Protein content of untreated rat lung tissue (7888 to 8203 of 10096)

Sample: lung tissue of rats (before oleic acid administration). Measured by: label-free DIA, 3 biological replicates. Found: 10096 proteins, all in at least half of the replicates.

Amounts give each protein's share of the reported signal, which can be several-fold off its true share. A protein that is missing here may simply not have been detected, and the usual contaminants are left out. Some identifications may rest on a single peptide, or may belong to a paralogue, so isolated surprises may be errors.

- Col16a1 Collagen type XVI alpha 1 chain [F1LND0]	3.4 ppm
- Liat1 Similar to human chromosome 17 open reading frame 97 [D3ZRL2]	3.4 ppm
- Cx3cl1 Fractalkine [O55145]	3.4 ppm
- Zfp609 Zinc finger protein 609 [D4ACN4]	3.4 ppm
- Apobec2 Apolipoprotein B mRNA editing enzyme catalytic subunit 2 [A6JIE5]	3.4 ppm
- Zfp37-ps1 Zinc finger protein 37, pseudogene 1 [F1LQU1]	3.4 ppm
- Rhod Ras homolog family member D [D4ADM8]	3.4 ppm
- Qser1 Glutamine and serine rich 1 [D3ZMD6]	3.4 ppm
- Tmem237 Transmembrane protein 237 [D3ZAP8]	3.4 ppm
- Plpp6 Polyisoprenoid diphosphate/phosphate phosphohydrolase PLPP6 [Q66H88]	3.4 ppm
- Josd2 ubiquitinyl hydrolase 1 [D4AD44]	3.4 ppm
- Ccdc148 Coiled-coil domain containing 148 [E9PU06]	3.4 ppm
- ENSRNOG00000064457 Cytochrome c oxidase assembly factor 5 [A0A8I6A3F1]	3.4 ppm
- Rgs14 Regulator of G-protein signaling 14 [O08773]	3.4 ppm
- Plp1 Myelin proteolipid protein [P60203]	3.4 ppm
- Spty2d1 Protein SPT2 homolog [A0A8I6AF29]	3.4 ppm
- Elk4 ETS transcription factor ELK4 [A6IC38]	3.4 ppm
- Dennd2d DENN domain containing 2D [A0A8I6ACY0]	3.4 ppm
- Maff MAF bZIP transcription factor F [A0A8I6AW56]	3.4 ppm
- Card10 Caspase recruitment domain family, member 10 [D4A425]	3.4 ppm
- Eif2ak3 Eukaryotic translation initiation factor 2-alpha kinase 3 [Q9Z1Z1]	3.4 ppm
- Zfp787 Zinc finger protein 787 [D3ZDN6]	3.4 ppm
- Kif26b Kinesin family member 26B [D4ADC4]	3.4 ppm
- Taf15 TATA-box binding protein associated factor 15 [B2RYG5]	3.4 ppm
- Dnajb14 DnaJ homolog subfamily B member 14 [A0A0G2JTM9]	3.4 ppm
- Bin3 Bridging integrator 3 [Q68FW8]	3.4 ppm
- Coa7 Cytochrome c oxidase assembly factor 7 [D4AC65]	3.4 ppm
- Vamp4 Vesicle-associated membrane protein 4 [A0A096MJ99]	3.4 ppm
- Fpgs Folylpolyglutamate synthase [M0R401]	3.4 ppm
- Rab7b Rab7b, member RAS oncogene family [D4A7A8]	3.3 ppm
- Fam135a Family with sequence similarity 135, member A [D3ZVB3]	3.3 ppm
- Tada3 Transcriptional adapter 3 [Q4V8F5]	3.3 ppm
- Ccdc162 Coiled-coil domain containing 162 [A0A8I6AEC8]	3.3 ppm
- Dennd1b DENN domain containing 1B [D3Z8F6]	3.3 ppm
- Fam117b Family with sequence similarity 117, member B [A0A8I6ALF3]	3.3 ppm
- Tsr3 18S rRNA aminocarboxypropyltransferase [D4A6X9]	3.3 ppm
- Gramd1b GRAM domain containing 1B [A0A8I6A887]	3.3 ppm
- Dpysl4 Dihydropyrimidinase-related protein 4 [Q62951]	3.3 ppm
- Znf574 Zinc finger protein 574 [Q504L7]	3.3 ppm
- Bmi1 Polycomb complex protein BMI-1 [A6JM95]	3.3 ppm
- Agap2 Arf-GAP with GTPase, ANK repeat and PH domain-containing protein 2 [Q8CGU4]	3.3 ppm
- Adam8 ADAM metallopeptidase domain 8 [D3ZB52]	3.3 ppm
- Cd274 CD274 molecule [D4AE25]	3.3 ppm
- Ttc39c Tetratricopeptide repeat protein 39C [Q0VGK2]	3.3 ppm
- Lpar3 Lysophosphatidic acid receptor 3 [Q8K5E0]	3.3 ppm
- Igsf10 Immunoglobulin superfamily member 10 [Q6WRH9]	3.3 ppm
- Pnkd PNKD metallo-beta-lactamase domain containing [F1M1E4]	3.3 ppm
- Gpatch1 G patch domain containing 1 [F1LU70]	3.3 ppm
- Ttc12 Tetratricopeptide repeat domain 12 [A0A8I6GMH4]	3.3 ppm
- Epc1 Enhancer of polycomb homolog [A0A8I6G2P8]	3.3 ppm
- Ccdc80 Coiled-coil domain-containing protein 80 [Q6QD51]	3.3 ppm
- Tbrg1 Transforming growth factor beta regulator 1 [Q5PQK8]	3.3 ppm
- Slc31a2 Copper transport protein [D4AAE7]	3.3 ppm
- Slc1a3 Excitatory amino acid transporter 1 [P24942]	3.3 ppm
- Zdhhc13 Palmitoyltransferase [E9PU37]	3.3 ppm
- Kif4a Kinesin family member 4A [E9PSJ3]	3.3 ppm
- Smc6 Structural maintenance of chromosomes 6 [D4AB26]	3.3 ppm
- Gys2 Glycogen [starch] synthase, liver [P17625]	3.3 ppm
- Bicc1 BicC family RNA binding protein 1 [D3ZDJ9]	3.3 ppm
- Blzf1 Golgin-45 [Q6AYB8]	3.3 ppm
- Rnf39 RING finger protein 39 [Q920M2]	3.3 ppm
- Mctp2 Multiple C2 and transmembrane domain containing 2 [A0A096MKH3]	3.3 ppm
- Galnt7 N-acetylgalactosaminyltransferase 7 [Q9R0C5]	3.3 ppm
- Ap5m1 AP-5 complex subunit mu-1 [Q499N2]	3.3 ppm
- Ap5s1 Adaptor related protein complex 5 subunit sigma 1 [A0A0G2K3F6]	3.3 ppm
- Ccdc174 Coiled-coil domain-containing protein 174 [Q5PQS7]	3.3 ppm
- Zfp644 Zinc finger protein 644 [A0A8I6A9B0]	3.3 ppm
- Polr3b DNA-directed RNA polymerase subunit beta [D3ZV30]	3.3 ppm
- Zfp703 Zinc finger protein 703 [D4ABF5]	3.3 ppm
- Ap5z1 Adaptor related protein complex 5 subunit zeta 1 [A0A0G2JYJ5]	3.3 ppm
- Kat5 Histone acetyltransferase KAT5 [Q99MK2]	3.3 ppm
- Nagpa N-acetylglucosamine-1-phosphodiester alpha-N-acetylglucosaminidase [G3V6D1]	3.3 ppm
- Lrrc8b Leucine rich repeat containing 8 VRAC subunit B [D4A758]	3.3 ppm
- Tcf21 Transcription factor 21 [Q498R2]	3.3 ppm
- Mplkip M-phase specific PLK1 interacting protein [D3ZVR4]	3.3 ppm
- Jmjd1c Jumonji domain containing 1C [A0A8I5ZN85]	3.3 ppm
- Pknox2 PBX/knotted 1 homeobox 2 [A0A0G2JYQ2]	3.3 ppm
- Rrp15 RRP15-like protein [Q5M947]	3.3 ppm
- Tom1l1 TOM1-like protein 1 [F1LM81]	3.3 ppm
- Ptp4a3 Protein tyrosine phosphatase 4A3 [B0K032]	3.3 ppm
- Bend3 BEN domain containing 3 [M0RCL1]	3.3 ppm
- Pbx3 PBX homeobox 3 [D4AB31]	3.3 ppm
- Vps54 Vacuolar protein sorting-associated protein 54 [Q9JMK8]	3.3 ppm
- Mmp15 Matrix metallopeptidase 15 [D3ZCG5]	3.3 ppm
- Polr3e RNA polymerase III subunit E [D3ZP45]	3.3 ppm
- Esrra Steroid hormone receptor ERR1 [Q5QJV7]	3.3 ppm
- Spata6 Spermatogenesis-associated protein 6 [Q99MU5]	3.2 ppm
- Ccdc85a Coiled-coil domain containing 85A [A0A8I6GJ51]	3.2 ppm
- Thoc1 THO complex subunit 1 [P59924]	3.2 ppm
- Ice2 Interactor of little elongation complex ELL subunit 2 [D3ZIQ8]	3.2 ppm
- Noc2l Nucleolar complex protein 2 homolog [E9PTF3]	3.2 ppm
- Tango6 Transport and golgi organization 6 homolog [D4AAU1]	3.2 ppm
- Akap8l A-kinase anchoring protein 8 like [Q5U306]	3.2 ppm
- Ambra1 Autophagy and beclin 1 regulator 1 [F1LNQ2]	3.2 ppm
- Zc3h12a Endoribonuclease ZC3H12A [A0JPN4]	3.2 ppm
- Trim35 E3 ubiquitin-protein ligase TRIM35 [Q5RKG6]	3.2 ppm
- Haus5 HAUS augmin-like complex, subunit 5 [D4AB06]	3.2 ppm
- Wdhd1 WD repeat and HMG-box DNA binding protein 1 [D3ZN63]	3.2 ppm
- Phip Pleckstrin homology domain interacting protein [F1M3B3]	3.2 ppm
- Tmem41a Transmembrane protein 41a [B1WC43]	3.2 ppm
- Idnk Probable gluconokinase [Q32PY9]	3.2 ppm
- Dcaf17 DDB1- and CUL4-associated factor 17 [B1H299]	3.2 ppm
- Tmed8 Transmembrane p24 trafficking protein family member 8 [A0A8I5ZNC2]	3.2 ppm
- Tmtc1 dolichyl-phosphate-mannose--protein mannosyltransferase [D4A2M3]	3.2 ppm
- Mtfmt Methionyl-tRNA formyltransferase, mitochondrial [Q5I0C5]	3.2 ppm
- Tanc2 Protein TANC2 [F1LTE0]	3.2 ppm
- Plekha8 Pleckstrin homology domain-containing family A member 8 [D3ZY60]	3.2 ppm
- Slc17a5 Sialin [Q5Q0U0]	3.2 ppm
- Fcf1 Fcf1 rRNA-processing protein [Q1RP75]	3.2 ppm
- Pex13 Peroxisomal membrane protein PEX13 [D4A2Y9]	3.2 ppm
- Zfp710 Zinc finger protein 710 [A0A8I6G6X3]	3.2 ppm
- Tec Tyrosine-protein kinase [B2RYC7]	3.2 ppm
- Atg10 Ubiquitin-like-conjugating enzyme ATG10 [A0A8I5Y513]	3.2 ppm
- Igsf6 Immunoglobulin superfamily member 6 [Q9Z0K5]	3.2 ppm
- Setd1b SET domain containing 1B, histone lysine methyltransferase [A0A8I6ANV4]	3.2 ppm
- Clec1a C-type lectin domain family 1 member A [D3ZGU3]	3.2 ppm
- Fbxl15 F-box/LRR-repeat protein 15 [D4ABB4]	3.2 ppm
- Plce1 1-phosphatidylinositol 4,5-bisphosphate phosphodiesterase epsilon-1 [Q99P84]	3.2 ppm
- Zfp511 Zinc finger protein 511 [D4AAR5]	3.2 ppm
- Gnptg N-acetylglucosamine-1-phosphate transferase subunit gamma [B0BNH1]	3.2 ppm
- Slc10a7 Sodium/bile acid cotransporter 7 [Q5PT50]	3.2 ppm
- Orc5 Origin recognition complex, subunit 5 [A6K597]	3.2 ppm
- Rbl1 Retinoblastoma-like protein 1 [D3ZS28]	3.2 ppm
- Adrb1 Beta-1 adrenergic receptor [P18090]	3.2 ppm
- Saxo4 Stabilizer of axonemal microtubules 4 [Q66HR9]	3.2 ppm
- Hif1an Hypoxia inducible factor 1 subunit alpha inhibitor [B0BNG5]	3.2 ppm
- Grem2 Gremlin [D3ZXD0]	3.2 ppm
- Rabl3 Rab-like protein 3 [A0A8I6A072]	3.2 ppm
- Tmem176a Transmembrane protein 176A [Q4G068]	3.2 ppm
- Syt7 Synaptotagmin-7 [Q62747]	3.1 ppm
- ENSRNOG00000066004 Tropomyosin beta chain [A0A8I5YC74]	3.1 ppm
- C11h21orf91 Similar to DNA segment, Chr 16, ERATO Doi 472, expressed [A0A8I6ARB3]	3.1 ppm
- Bbs4 Bardet-Biedl syndrome 4 [D4A8B1]	3.1 ppm
- Alkbh3 Alpha-ketoglutarate-dependent dioxygenase alkB homolog 3 [Q5XIC8]	3.1 ppm
- Bcl2 Apoptosis regulator Bcl-2 [P49950]	3.1 ppm
- Polr1g RNA polymerase I subunit G [D4ADE7]	3.1 ppm
- Stap2 Signal transducing adaptor family member 2 [A0A8I6G264]	3.1 ppm
- Obi1 ORC ubiquitin ligase 1 [D3ZAB6]	3.1 ppm
- L1cam Neural cell adhesion molecule L1 [Q05695]	3.1 ppm
- Polr2m DNA-directed RNA polymerase II subunit GRINL1A [Q91XQ4]	3.1 ppm
- RT1-M3-1 RT1 class Ib, locus M3, gene 1 [A0A8I5ZTS2]	3.1 ppm
- Tmem126b Complex I assembly factor TMEM126B, mitochondrial [B2RZD2]	3.1 ppm
- Slc22a5 Organic cation/carnitine transporter 2 [O70594]	3.1 ppm
- Pcsk5 Proprotein convertase subtilisin/kexin type 5 [P41413]	3.1 ppm
- C15h8orf58 Similar to human chromosome 8 open reading frame 58 [D4A3I2]	3.1 ppm
- Taf5l1 TATA-box binding protein associated factor 5 like [F7ERB0]	3.1 ppm
- Il34 Interleukin-34 [Q4KM46]	3.1 ppm
- Coq4 Ubiquinone biosynthesis protein COQ4 homolog, mitochondrial [Q4FZU1]	3.1 ppm
- Msl2 MSL complex subunit 2 [D4A9S3]	3.1 ppm
- Ppp1r14c Protein phosphatase 1 regulatory subunit 14C [Q8R4R9]	3.1 ppm
- Trpm5 Transient receptor potential cation channel, subfamily M, member 5 [F1LMD7]	3.1 ppm
- Kctd14 Potassium channel tetramerization domain containing 14 [F1M0C4]	3.1 ppm
- Lrrc42 Leucine-rich repeat-containing protein 42 [Q4KM95]	3.1 ppm
- Comp Cartilage oligomeric matrix protein [P35444]	3.1 ppm
- Atad2b ATPase family, AAA domain containing 2B [A0A096MJU1]	3.1 ppm
- Tent2 Poly(A) RNA polymerase GLD2 [Q5U315]	3.1 ppm
- ENSRNOG00000070565 Ig-like domain-containing protein [A0A8I6AI98]	3.1 ppm
- Eeig2 EEIG family member 2 [A0A0G2JVH9]	3.1 ppm
- Orc4 Origin recognition complex subunit 4 [Q6P9Z8]	3.1 ppm
- Edrf1 Erythroid differentiation regulatory factor 1 [A0A0G2K4K6]	3.1 ppm
- Apba1 Amyloid-beta A4 precursor protein-binding family A member 1 [O35430]	3.1 ppm
- Dennd1a DENN domain containing 1A [A0A0G2K6J1]	3.1 ppm
- Casd1 CAS1 domain containing 1 [M0R6Q0]	3.1 ppm
- Tmem208 Transmembrane protein 208 [D4A266]	3.1 ppm
- Lpar6 Lysophosphatidic acid receptor 6 [Q4G072]	3.1 ppm
- Ebf1 Transcription factor COE1 [Q63398]	3.1 ppm
- Tysnd1 Peroxisomal leader peptide-processing protease [B1H261]	3.1 ppm
- Lmbrd2 LMBR1 domain containing 2 [D3ZUP8]	3.1 ppm
- Ankrd49 Ankrd49 protein [B1WC29]	3.1 ppm
- Cc2d2a Coiled-coil and C2 domain containing 2A [A0A0G2K9D9]	3.1 ppm
- Cdkl5 Cyclin-dependent kinase-like 5 [A0A8I5ZVL4]	3.1 ppm
- Tchp Trichoplein keratin filament-binding protein [D3ZY42]	3.1 ppm
- Mrs2 Magnesium transporter MRS2 homolog, mitochondrial [Q9ET09]	3.1 ppm
- Atrnl1 Attractin like 1 [A0A8I5Y1Z3]	3.1 ppm
- Setd2 [histone H3]-lysine(36) N-trimethyltransferase [A0A8I6A5I9]	3.1 ppm
- Rwdd2b RWD domain-containing protein [A6JL75]	3.1 ppm
- Pdcd7 Programmed cell death 7 [D4ACM6]	3.1 ppm
- Irs3 Insulin receptor substrate 3 [B1WBQ1]	3.1 ppm
- Rfesd Rieske (Fe-S) domain containing [D3ZF58]	3.1 ppm
- Agmo Alkylglycerol monooxygenase [A0JPQ8]	3.1 ppm
- Tmub1 Transmembrane and ubiquitin-like domain-containing protein 1 [Q53AQ4]	3.1 ppm
- ENSRNOG00000069898 Ig-like domain-containing protein [A0A8I6G5H1]	3.1 ppm
- Ccnd2 G1/S-specific cyclin-D2 [Q04827]	3.1 ppm
- N4bp3 Nedd4 binding protein 3 [Q3LUD3]	3.1 ppm
- Slfn1 Schlafen family member 1 [A0A8I6GJB8]	3 ppm
- Cln8 Protein CLN8 [Q6AYM9]	3 ppm
- Dvl1 Segment polarity protein dishevelled homolog DVL-1 [Q9WVB9]	3 ppm
- Afg1l AFG1-like ATPase [Q32PX9]	3 ppm
- Kctd18 Potassium channel tetramerization domain containing 18 [D4A827]	3 ppm
- ENSRNOG00000069544 Uncharacterized protein [A0A8I6AUZ2]	3 ppm
- Fam76a Family with sequence similarity 76, member A [D3ZEU8]	3 ppm
- Tmed9 Transmembrane emp24 domain-containing protein 9 [Q5I0E7]	3 ppm
- Dnase1l1 Deoxyribonuclease-1-like 1 [Q2QDE7]	3 ppm
- Orc2 Origin recognition complex subunit 2 [Q75PQ8]	3 ppm
- Snx14 Sorting nexin 14 [A0A8I5YBU7]	3 ppm
- Q6MG12 Uncharacterized protein C6orf136 homolog	3 ppm
- Kif21b Kinesin-like protein KIF21B [F1M5N7]	3 ppm
- Pms1 PMS1 homolog 1, mismatch repair system component [D4A651]	3 ppm
- Pbk PDZ binding kinase [A1L1J7]	3 ppm
- Nek3 NIMA-related kinase 3 [D3ZTD6]	3 ppm
- Ift52 Intraflagellar transport 52 [A0A8I5Y075]	3 ppm
- Cfap44 Cilia and flagella associated protein 44 [D3ZXR2]	3 ppm
- Ptpn3 Tyrosine-protein phosphatase non-receptor type [F1LQQ5]	3 ppm
- Mypn Myopalladin [A0A0G2K046]	3 ppm
- Mob3a MOB kinase activator 3A [B5DEX8]	3 ppm
- Defa11 Defensin alpha 11 [Q4JEI3]	3 ppm
- Nudt18 8-oxo-dGDP phosphatase NUDT18 [Q641Y7]	3 ppm
- Loxl4 Lysyl oxidase-like 4 [D4A9V5]	3 ppm
- Actn3 Actinin alpha 3 [Q8R4I6]	3 ppm
- Nme5 NME/NM23 family member 5 [D3ZH90]	3 ppm
- Phc1 Polyhomeotic homolog 1 [A0A8I6AHM8]	3 ppm
- Rpgrip1l Rpgrip1-like [D3Z8G3]	3 ppm
- Pacrg Parkin coregulated [A0A8I6AVE7]	3 ppm
- Acap1 Arf-GAP with coiled-coil, ANK repeat and PH domain-containing protein [D4ABD3]	3 ppm
- Bspry B box and SPRY domain-containing protein [Q6P6S3]	3 ppm
- Ano8 Anoctamin [A0A8I6GCQ3]	3 ppm
- Zhx1 Zinc fingers and homeoboxes protein 1 [Q8R515]	3 ppm
- Dalrd3 DALR anticodon-binding domain-containing protein 3 [Q641Y9]	3 ppm
- Thbs2 Thrombospondin 2 [D4A2G6]	3 ppm
- C1qc Complement C1q subcomponent subunit C [P31722]	3 ppm
- Taf13 TATA-box binding protein associated factor 13 [B2RYQ7]	3 ppm
- Pla2g7 Platelet-activating factor acetylhydrolase [A6JJ35]	3 ppm
- ENSRNOG00000066766 GB1/RHD3-type G domain-containing protein [A0A8I5YC51]	3 ppm
- Fbxl18l1 Similar to F-box and leucine-rich repeat protein 18 [A0A8I6AEK2]	3 ppm
- Acsbg1 Long-chain-fatty-acid--CoA ligase ACSBG1 [Q924N5]	3 ppm
- Pak1ip1 PAK1 interacting protein 1 [Q32PZ0]	3 ppm
- Dnah1 Dynein axonemal heavy chain 1 [Q63164]	3 ppm
- Med30 Mediator of RNA polymerase II transcription subunit 30 [A0A0G2JWW8]	3 ppm
- Orc3 Origin recognition complex subunit 3 [Q4R180]	3 ppm
- Q5RJT0 Ashwin	3 ppm
- Tmem132c Transmembrane protein 132C [F1LYB3]	3 ppm
- Rccd1 RCC1 domain containing 1 [D3ZG92]	3 ppm
- Slc35c2 Solute carrier family 35 member C2 [B2RYM9]	3 ppm
- Erf Ets2 repressor factor [D3ZJW0]	3 ppm
- Dse Dermatan sulfate epimerase [A6K3S9]	3 ppm
- Gse1 Gse1 coiled-coil protein [A0A8I6AG34]	3 ppm
- Col13a1 Collagen type XIII alpha 1 chain [A0A0G2K2Q8]	3 ppm
- Ncaph Condensin complex subunit 2 [D4A8M7]	3 ppm
- Zkscan1 Zinc finger protein with KRAB and SCAN domains 1 [Q4KLI1]	2.9 ppm
- Kif11 Kinesin family member 11 [A0A8I5ZY18]	2.9 ppm
- Lzts1 Leucine zipper putative tumor suppressor 1 [Q8CFC9]	2.9 ppm
- Cfhr4 Complement factor H-related 4 [A0A0G2K975]	2.9 ppm
- Ccp110 Centriolar coiled-coil protein 110 [D4A3J9]	2.9 ppm
- Tmem120a Transmembrane protein 120A [Q5HZE2]	2.9 ppm
- Adgb Androglobin [F1LYE2]	2.9 ppm
- Mrpl38 Large ribosomal subunit protein mL38 [Q5PQN9]	2.9 ppm
- Aptx Aprataxin [Q8K4H4]	2.9 ppm
- ENSRNOG00000070832 Ig-like domain-containing protein [A0A8I6GE36]	2.9 ppm
- Tceal9 Transcription elongation factor A like 9 [B2RYT6]	2.9 ppm
- Nsd2 Nuclear receptor binding SET domain protein 2 [D4A9J4]	2.9 ppm
- Phf10 PHD finger protein 10 [Q4V7A6]	2.9 ppm
- Znf48 Zinc finger protein 48 [D3ZY01]	2.9 ppm
- Klf13 KLF transcription factor 13 [A0A8I5ZJF5]	2.9 ppm
- Cyp2j3 Cytochrome P450 2J3 [P51590]	2.9 ppm
- Entpd6 Ectonucleoside triphosphate diphosphohydrolase 6 [Q9ER31]	2.9 ppm
- Nr1d1 Nuclear receptor subfamily 1 group D member 1 [Q63503]	2.9 ppm
- Nr1h2 Oxysterols receptor LXR-beta [Q62755]	2.9 ppm
- Fzd7 Frizzled class receptor 7 [D4ACM8]	2.9 ppm
- Ifi44l Interferon-induced protein 44-like [M0R4J5]	2.9 ppm
- Brd1 Bromodomain containing 1 [D3ZUW8]	2.9 ppm
- Fgfr2 Fibroblast growth factor receptor [F1LSG7]	2.9 ppm
- Dus1l tRNA-dihydrouridine(16/17) synthase [NAD(P)(+)]-like [Q8K582]	2.9 ppm
- Iqcd Dynein regulatory complex protein 10 [Q5XIR6]	2.9 ppm
- Ptcd2 Pentatricopeptide repeat-containing protein 2, mitochondrial [D4A9I4]	2.9 ppm
- Rab11fip2 RAB11 family interacting protein 2 [A0A8I6AF99]	2.9 ppm
- Alkbh7 AlkB homolog 7 [M0R7T2]	2.9 ppm
- Cerk Ceramide kinase [D3Z9Y3]	2.9 ppm
- Siglec10 Sialic acid binding Ig-like lectin 10 [A0A0G2JVW0]	2.9 ppm
- Grap2 GRB2-related adaptor protein 2 [Q3KR57]	2.9 ppm
- Cip2a Cellular inhibitor of PP2A [A0A8I5ZXN3]	2.9 ppm
- Fam124b Family with sequence similarity 124 member B [D4ACJ9]	2.9 ppm
- Cfap161 Cilia and flagella associated protein 161 [F7FGD9]	2.9 ppm
- Nsun4 5-methylcytosine rRNA methyltransferase NSUN4 [D4A099]	2.9 ppm
- Syde2 Synapse defective Rho GTPase homolog 2 [F1LVD8]	2.9 ppm
- Lrrc78 Leucine rich repeat containing 78 [A0A8I6GM64]	2.9 ppm
- Bmpr1a Bone morphogenetic protein receptor type-1A [Q78EA7]	2.9 ppm
- Mfsd4b1 Similar to KIAA1919 protein [A0A8I6ALA4]	2.9 ppm
- Fmo4 Dimethylaniline monooxygenase [N-oxide-forming] 4 [Q8K4B7]	2.9 ppm
- Aldh3b3 Aldehyde dehydrogenase domain-containing protein [A0A8I6ACF4]	2.9 ppm
- Prkcq Protein kinase C theta type [Q9WTQ0]	2.9 ppm
- Cdyl Chromodomain Y-like protein [Q6AYK9]	2.9 ppm
- Q5XII8 Protein C1orf43 homolog	2.9 ppm
- Gcfc2 GC-rich sequence DNA-binding factor 2 [A0A8I6AVA2]	2.9 ppm
- Irf8 Interferon regulatory factor 8 [A6IZN2]	2.9 ppm
- Matk Megakaryocyte-associated tyrosine-protein kinase [P41243]	2.9 ppm
- Chek2 Checkpoint kinase 2 [A6J285]	2.9 ppm
- Fchsd1 FCH and double SH3 domains 1 [D4AD36]	2.9 ppm
- Baz1a Bromodomain adjacent to zinc finger domain, 1A [F1M4U9]	2.9 ppm
- Psph Phosphoserine phosphatase [Q5M819]	2.9 ppm
- Chrne Acetylcholine receptor subunit epsilon [P09660]	2.9 ppm
- Nsmce4a Non-structural maintenance of chromosomes element 4 [D3Z9K8]	2.9 ppm
- Ess2 Ess-2 splicing factor homolog [F7ESE9]	2.9 ppm
- Cfap74 Cilia and flagella associated protein 74 [A0A8I6AGS2]	2.9 ppm
- Actr8 Actin-related protein 8 [D3ZVT1]	2.9 ppm
- Ddo D-aspartate oxidase [D3ZDM7]	2.9 ppm
- Polr3k DNA-directed RNA polymerase subunit [Q5FVH1]	2.9 ppm
- Gchfr GTP cyclohydrolase 1 feedback regulatory protein [P70552]	2.9 ppm
- Cds1 Phosphatidate cytidylyltransferase 1 [O35052]	2.8 ppm
- Tmem260 Transmembrane protein 260 [F1M7C0]	2.8 ppm
- Atp2b3 Plasma membrane calcium-transporting ATPase 3 [Q64568]	2.8 ppm
- Ifgga2l2 Interferon-gamma-inducible GTPase Ifgga5 protein [Q566C9]	2.8 ppm
- Nhej1 Non-homologous end-joining factor 1 [Q6AYI4]	2.8 ppm
- Pabir1 P2R1A-PPP2R2A-interacting phosphatase regulator 1 [Q6AYT4]	2.8 ppm
- Nop14 NOP14 nucleolar protein [A0A0G2K0Z9]	2.8 ppm
- C20h22orf15 Similar to human chromosome 22 open reading frame 15 [D3ZCL1]	2.8 ppm
- Actr5 Actin-related protein 5 [D3ZAQ1]	2.8 ppm
- Impa2 Inositol monophosphatase 2 [Q8CIN7]	2.8 ppm
- Gmeb1 Glucocorticoid modulatory element-binding protein 1 [Q9QUZ8]	2.8 ppm
- Thg1l Probable tRNA(His) guanylyltransferase [Q5M965]	2.8 ppm
- Znhit6 Zinc finger, HIT-type containing 6 [A0A8I5ZXU8]	2.8 ppm
- Smcr8 SMCR8-C9orf72 complex subunit [D3ZJR6]	2.8 ppm
- Dis3l DIS3-like exonuclease 1 [Q5U2P0]	2.8 ppm
- Trim24 Tripartite motif-containing 24 [A0A8I6AI80]	2.8 ppm
- Glce heparosan-N-sulfate-glucuronate 5-epimerase [D3ZIK0]	2.8 ppm
- Kif21a Kinesin family member 21A [D3ZCG2]	2.8 ppm
- AABR07058479.1 Uncharacterized protein [A0A8I6AII9]	2.8 ppm